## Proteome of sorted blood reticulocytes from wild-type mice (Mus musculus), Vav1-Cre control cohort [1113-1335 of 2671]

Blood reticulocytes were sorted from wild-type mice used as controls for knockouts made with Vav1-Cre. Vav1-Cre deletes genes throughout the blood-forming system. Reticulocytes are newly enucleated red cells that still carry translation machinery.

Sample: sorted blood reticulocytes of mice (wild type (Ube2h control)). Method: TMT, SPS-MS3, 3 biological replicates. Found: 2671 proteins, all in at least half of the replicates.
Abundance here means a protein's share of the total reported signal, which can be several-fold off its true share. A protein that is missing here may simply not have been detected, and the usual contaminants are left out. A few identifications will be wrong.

| Gene | Name | Share (ppm) |
| --- | --- | --- |
| Clptm1 | Putative lipid scramblase CLPTM1 | 220 |
| Pfdn5 | Prefoldin subunit 5 | 220 |
| Gm9774 | Predicted pseudogene 9774 | 220 |
| Samm50 | Sorting and assembly machinery component 50 homolog | 220 |
| Naa10 | N-alpha-acetyltransferase 10 | 220 |
| Ppif | Peptidyl-prolyl cis-trans isomerase F, mitochondrial | 220 |
| Rfk | Riboflavin kinase | 220 |
| Nif3l1 | NIF3-like protein 1 | 220 |
| Timm44 | Mitochondrial import inner membrane translocase subunit TIM44 | 220 |
| Bag1 | BAG family molecular chaperone regulator 1 | 220 |
| Hnrnpr | Heterogeneous nuclear ribonucleoprotein R | 220 |
| Fkbp3 | Peptidyl-prolyl cis-trans isomerase FKBP3 | 220 |
| Hmgcl | Hydroxymethylglutaryl-CoA lyase, mitochondrial | 220 |
| Zc3h15 | Zinc finger CCCH domain-containing protein 15 | 210 |
| H2-D1 | H-2 class I histocompatibility antigen, D-K alpha chain | 210 |
| Irf3 | Interferon regulatory factor 3 | 210 |
| Lrrc57 | Leucine-rich repeat-containing protein 57 | 210 |
| Sfn | 14-3-3 protein sigma | 210 |
| Cpd | Carboxypeptidase D | 210 |
| Clip1 | CAP-Gly domain-containing linker protein 1 | 210 |
| Vta1 | Vacuolar protein sorting-associated protein VTA1 homolog | 210 |
| Cd47 | Integrin-associated protein | 210 |
| Vbp1 | Prefoldin subunit 3 | 210 |
| Atp2b1 | Plasma membrane calcium-transporting ATPase 1 | 210 |
| Ist1 | IST1 homolog | 210 |
| Ube2z | Ubiquitin-conjugating enzyme E2 Z | 210 |
| Stat5a | Signal transducer and activator of transcription 5A | 210 |
| Rab7a | Ras-related protein Rab-7a | 210 |
| Trappc12 | Trafficking protein particle complex subunit 12 | 210 |
| Xpo4 | Exportin-4 | 210 |
| Pycr2 | Pyrroline-5-carboxylate reductase 2 | 210 |
| Mettl13 | eEF1A lysine and N-terminal methyltransferase | 210 |
| Abhd16a | Phosphatidylserine lipase ABHD16A | 210 |
| Pmm2 | Phosphomannomutase 2 | 210 |
| Exoc6 | Exocyst complex component | 210 |
| Ndufa9 | NADH dehydrogenase [ubiquinone] 1 alpha subcomplex subunit 9, mitochondrial | 210 |
| Bola1 | BolA-like protein 1 | 210 |
| Tbcb | Tubulin-folding cofactor B | 210 |
| Trappc8 | Trafficking protein particle complex 8 | 210 |
| Capn5 | Calpain-5 | 210 |
| Scpep1 | Retinoid-inducible serine carboxypeptidase | 210 |
| Psma5 | Proteasome subunit alpha type-5 | 210 |
| Vsir | V-type immunoglobulin domain-containing suppressor of T-cell activation | 210 |
| Psma2 | Proteasome subunit alpha type-2 | 210 |
| Nme1 | Nucleoside diphosphate kinase A | 210 |
| Oxsr1 | Serine/threonine-protein kinase OSR1 | 210 |
| Hnrnpa2b1 | Heterogeneous nuclear ribonucleoproteins A2/B1 | 210 |
| Sptbn2 | Spectrin beta chain | 210 |
| Znf598 | E3 ubiquitin-protein ligase ZNF598 | 210 |
| Dhx36 | ATP-dependent DNA/RNA helicase DHX36 | 210 |
| Rab5b | Ras-related protein Rab-5B | 210 |
| Skic3 | Superkiller complex protein 3 | 200 |
| Herc2 | E3 ubiquitin-protein ligase HERC2 | 200 |
| Dnaja1 | DnaJ homolog subfamily A member 1 | 200 |
| Ddx20 | Probable ATP-dependent RNA helicase DDX20 | 200 |
| Dmxl1 | DmX-like protein 1 | 200 |
| Ifrd2 | Interferon-related developmental regulator 2 | 200 |
| Bcas3 | Breast carcinoma-amplified sequence 3 homolog | 200 |
| Tdrd3 | Tudor domain-containing protein 3 | 200 |
| Prmt8 | Protein arginine N-methyltransferase 8 | 200 |
| Wipi1 | WD repeat domain phosphoinositide-interacting protein 1 | 200 |
| Pacs1 | Phosphofurin acidic cluster sorting protein 1 | 200 |
| Vwa5a | von Willebrand factor A domain-containing protein 5A | 200 |
| Asrgl1 | Isoaspartyl peptidase/L-asparaginase | 200 |
| Acat2 | Acetyl-CoA acetyltransferase, cytosolic | 200 |
| Asb6 | Ankyrin repeat and SOCS box protein 6 | 200 |
| Lman1 | Protein ERGIC-53 | 200 |
| Ubl4a | Ubiquitin-like protein 4A | 200 |
| Bola2 | BolA-like protein 2 | 200 |
| Gna13 | Guanine nucleotide-binding protein subunit alpha-13 | 200 |
| Otud4 | OTU domain-containing protein 4 | 200 |
| QNG1 | Queuosine 5'-phosphate N-glycosylase/hydrolase | 200 |
| Mapk3 | Mitogen-activated protein kinase 3 | 200 |
| Wdr48 | WD repeat-containing protein 48 | 200 |
| Ppih | Peptidyl-prolyl cis-trans isomerase | 200 |
| Sms | Spermine synthase | 200 |
| Scarb2 | Lysosome membrane protein 2 | 200 |
| Tmed10 | Transmembrane emp24 domain-containing protein 10 | 200 |
| Rps26 | Small ribosomal subunit protein eS26 | 200 |
| Qdpr | Dihydropteridine reductase | 200 |
| Dtymk | Thymidylate kinase | 200 |
| Cox6c | Cytochrome c oxidase subunit 6C | 200 |
| Ndufs6 | NADH dehydrogenase [ubiquinone] iron-sulfur protein 6, mitochondrial | 200 |
| Clic1 | Chloride intracellular channel protein 1 | 200 |
| Opa1 | Dynamin-like GTPase OPA1, mitochondrial | 200 |
| Mapk1 | Mitogen-activated protein kinase 1 | 200 |
| Scfd1 | Sec1 family domain-containing protein 1 | 200 |
| Ppp1cb | Serine/threonine-protein phosphatase PP1-beta catalytic subunit | 200 |
| Pycard | Apoptosis-associated speck-like protein containing a CARD | 190 |
| Naa40 | N-alpha-acetyltransferase 40 | 190 |
| Mlst8 | Target of rapamycin complex subunit LST8 | 190 |
| Snx6 | Sorting nexin-6 | 190 |
| Lyrm4 | LYR motif-containing protein 4 | 190 |
| Ngly1 | Peptide-N(4)-(N-acetyl-beta-glucosaminyl)asparagine amidase | 190 |
| Cox5a | Cytochrome c oxidase subunit 5A, mitochondrial | 190 |
| Cit | Citron Rho-interacting kinase | 190 |
| Arfgap1 | ADP-ribosylation factor GTPase-activating protein 1 | 190 |
| Rpa2 | Replication protein A 32 kDa subunit | 190 |
| Get4 | Golgi to ER traffic protein 4 homolog | 190 |
| Nras | GTPase NRas | 190 |
| Dtd2 | D-aminoacyl-tRNA deacylase 2 | 190 |
| Ppp2r2d | Serine/threonine-protein phosphatase 2A 55 kDa regulatory subunit B delta isoform | 190 |
| Prcp | Lysosomal Pro-X carboxypeptidase | 190 |
| Ndufs8 | NADH dehydrogenase [ubiquinone] iron-sulfur protein 8, mitochondrial | 190 |
| 1700037H04Rik | RIKEN cDNA 1700037H04 gene | 190 |
| Nrbp1 | Nuclear receptor-binding protein | 190 |
| Pgam1 | Phosphoglycerate mutase 1 | 190 |
| Dis3l2 | DIS3-like exonuclease 2 | 190 |
| Pnpt1 | Polyribonucleotide nucleotidyltransferase 1, mitochondrial | 190 |
| Tuba1b | Tubulin alpha-1B chain | 190 |
| Parp9 | Protein mono-ADP-ribosyltransferase PARP9 | 190 |
| Rnf14 | E3 ubiquitin-protein ligase RNF14 | 190 |
| Wdtc1 | WD and tetratricopeptide repeats protein 1 | 190 |
| Scly | Selenocysteine lyase | 190 |
| Nfs1 | Cysteine desulfurase | 190 |
| Arpp19 | cAMP-regulated phosphoprotein 19 | 190 |
| Upf3b | UPF3 regulator of nonsense transcripts homolog B (yeast) | 190 |
| Gvin1 | Interferon-induced very large GTPase 1 | 190 |
| Sptbn1 | Spectrin beta chain, non-erythrocytic 1 | 190 |
| Hint1 | Adenosine 5'-monophosphoramidase HINT1 | 190 |
| Gusb | Beta-glucuronidase | 190 |
| Hectd3 | E3 ubiquitin-protein ligase HECTD3 | 190 |
| Cfap36 | Cilia- and flagella-associated protein 36 | 190 |
| Gabarapl1 | Gamma-aminobutyric acid receptor-associated protein-like 1 | 190 |
| Eif2b1 | Translation initiation factor eIF2B subunit alpha | 190 |
| Ilk | Scaffold protein ILK | 190 |
| Suox | Sulfite oxidase, mitochondrial | 190 |
| Edc3 | Enhancer of mRNA-decapping protein 3 | 190 |
| Cdk2 | Cyclin-dependent kinase 2 | 190 |
| Gtpbp2 | GTP-binding protein 2 | 190 |
| Idh2 | Isocitrate dehydrogenase [NADP], mitochondrial | 190 |
| Dpysl2 | Dihydropyrimidinase-related protein 2 | 190 |
| Hbq1b | Globin d1 | 190 |
| Ehd1 | EH domain-containing protein 1 | 190 |
| Pdcd6 | Programmed cell death protein 6 | 180 |
| Gale | UDP-glucose 4-epimerase | 180 |
| Rpl38 | Large ribosomal subunit protein eL38 | 180 |
| Aimp2 | Aminoacyl tRNA synthase complex-interacting multifunctional protein 2 | 180 |
| Haus7 | HAUS augmin-like complex subunit 7 | 180 |
| Nup93 | Nuclear pore complex protein Nup93 | 180 |
| Sh3glb2 | Endophilin-B2 | 180 |
| Pdhx | Pyruvate dehydrogenase protein X component, mitochondrial | 180 |
| Mtor | Serine/threonine-protein kinase mTOR | 180 |
| Cndp2 | Cytosolic non-specific dipeptidase | 180 |
| Tmem30a | Cell cycle control protein 50A | 180 |
| Stoml2 | Stomatin-like protein 2, mitochondrial | 180 |
| Zpr1 | Zinc finger protein ZPR1 | 180 |
| Pfkp | ATP-dependent 6-phosphofructokinase | 180 |
| Zbtb8os | Protein archease | 180 |
| Mvp | Major vault protein | 180 |
| Vps29 | Vacuolar protein sorting-associated protein 29 | 180 |
| Pfdn2 | Prefoldin subunit 2 | 180 |
| Bnip3l | BCL2/adenovirus E1B 19 kDa protein-interacting protein 3-like | 180 |
| Micall2 | MICAL-like protein 2 | 180 |
| Mthfd2 | Bifunctional methylenetetrahydrofolate dehydrogenase/cyclohydrolase, mitochondrial | 180 |
| Abcg4 | ATP-binding cassette subfamily G member 4 | 180 |
| Anxa6 | Annexin A6 | 180 |
| Ascc3 | Activating signal cointegrator 1 complex subunit 3 | 180 |
| Hnrnpf | Heterogeneous nuclear ribonucleoprotein F | 180 |
| Piezo1 | Piezo-type mechanosensitive ion channel component | 180 |
| Rab22a | Ras-related protein Rab-22A | 180 |
| Lnpep | Leucyl-cystinyl aminopeptidase | 180 |
| Ppp6r1 | Serine/threonine-protein phosphatase 6 regulatory subunit 1 | 180 |
| Cep76 | Centrosomal protein of 76 kDa | 180 |
| Heatr5b | HEAT repeat-containing protein 5B | 180 |
| Tpm3 | Tropomyosin alpha-3 chain | 180 |
| Atg2a | Autophagy-related protein 2 homolog A | 180 |
| Trappc10 | Trafficking protein particle complex subunit 10 | 180 |
| Trnt1 | CCA tRNA nucleotidyltransferase 1, mitochondrial | 180 |
| Trappc9 | Trafficking protein particle complex subunit 9 | 180 |
| Pkm | Pyruvate kinase PKM | 180 |
| Arf6 | ADP-ribosylation factor 6 | 180 |
| Mical3 | F-actin monooxygenase | 180 |
| Trappc4 | Trafficking protein particle complex subunit 4 | 180 |
| Kras | GTPase KRas | 180 |
| Ubfd1 | Ubiquitin domain-containing protein UBFD1 | 180 |
| Prex1 | Phosphatidylinositol 3,4,5-trisphosphate-dependent Rac exchanger 1 protein | 180 |
| Asl | Argininosuccinate lyase | 180 |
| Lamp1 | Lysosome-associated membrane glycoprotein 1 | 180 |
| Ppm1a | Protein phosphatase 1A | 170 |
| Sec61a1 | Protein transport protein Sec61 subunit alpha isoform 1 | 170 |
| Plekhf2 | Pleckstrin homology domain-containing family F member 2 | 170 |
| Ythdc2 | 3'-5' RNA helicase YTHDC2 | 170 |
| Hibch | 3-hydroxyisobutyryl-CoA hydrolase, mitochondrial | 170 |
| Myl6 | Myosin light polypeptide 6 | 170 |
| Akap10 | A-kinase anchor protein 10, mitochondrial | 170 |
| Nfu1 | NFU1 iron-sulfur cluster scaffold homolog, mitochondrial | 170 |
| Abcb6 | ATP-binding cassette sub-family B member 6 | 170 |
| Sorbs1 | Sorbin and SH3 domain-containing protein 1 | 170 |
| Atg2b | Autophagy-related protein 2 homolog B | 170 |
| Tomm5 | Mitochondrial import receptor subunit TOM5 homolog | 170 |
| Hccs | Holocytochrome c-type synthase | 170 |
| Eci2 | Enoyl-CoA delta isomerase 2 | 170 |
| Wdr37 | WD repeat-containing protein 37 | 170 |
| Fmr1 | Synaptic functional regulator FMR1 | 170 |
| Otulin | Ubiquitin thioesterase otulin | 170 |
| Sipa1 | Signal-induced proliferation-associated protein 1 | 170 |
| Btnl10 | Butyrophilin-like protein 10 | 170 |
| Chmp1b2 | Charged multivesicular body protein 1B2 | 170 |
| Dap | Death-associated protein 1 | 170 |
| Rps14 | Small ribosomal subunit protein uS11 | 170 |
| Sod2 | Superoxide dismutase [Mn], mitochondrial | 170 |
| Cdc42 | Cell division control protein 42 homolog | 170 |
| Cdkn2c | Cyclin-dependent kinase 4 inhibitor C | 170 |
| Dera | Deoxyribose-phosphate aldolase | 170 |
| Plpbp | Pyridoxal phosphate homeostasis protein | 170 |
| Ndufb8 | NADH dehydrogenase [ubiquinone] 1 beta subcomplex subunit 8, mitochondrial | 170 |
| Atad3a | ATPase family AAA domain-containing protein 3A | 170 |
| Nub1 | NEDD8 ultimate buster 1 | 170 |
| Pak2 | Serine/threonine-protein kinase PAK 2 | 170 |
| Ugp2 | UTP--glucose-1-phosphate uridylyltransferase | 170 |
| Rpl35 | Large ribosomal subunit protein uL29 | 170 |
| Napb | Beta-soluble NSF attachment protein | 170 |
| Mbnl1 | Muscleblind-like protein 1 | 170 |
| Adprh | ADP-ribosylhydrolase ARH1 | 170 |
| Hnrnph1 | Heterogeneous nuclear ribonucleoprotein H | 160 |
| Calm3 | Calmodulin-3 | 160 |
| Pum1 | Pumilio homolog 1 | 160 |
| Uchl4 | Ubiquitin carboxyl-terminal hydrolase isozyme L4 | 160 |
| Tubgcp3 | Gamma-tubulin complex component 3 | 160 |
| Iars2 | Isoleucine--tRNA ligase, mitochondrial | 160 |
| Pdpk1 | 3-phosphoinositide-dependent protein kinase 1 | 160 |
| Cd44 | CD44 antigen | 160 |